MAB_0177 – Antigen 85-A/B/C in Mycobacteroides abscessus [B1MEL3]

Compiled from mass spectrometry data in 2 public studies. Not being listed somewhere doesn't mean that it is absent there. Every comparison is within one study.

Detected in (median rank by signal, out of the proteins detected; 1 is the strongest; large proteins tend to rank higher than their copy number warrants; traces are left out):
  cultured cells	rank 12 of 2700 (1 study)

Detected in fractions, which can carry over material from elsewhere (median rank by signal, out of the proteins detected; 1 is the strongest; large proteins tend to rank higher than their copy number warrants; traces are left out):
  16HBE14o- cells, microvesicles (Homo sapiens with Mycobacteroides abscessus)	rank 59 of 4500 (1 study)
  cultured cells, extracellular vesicles	rank 10 of 89 (1 study)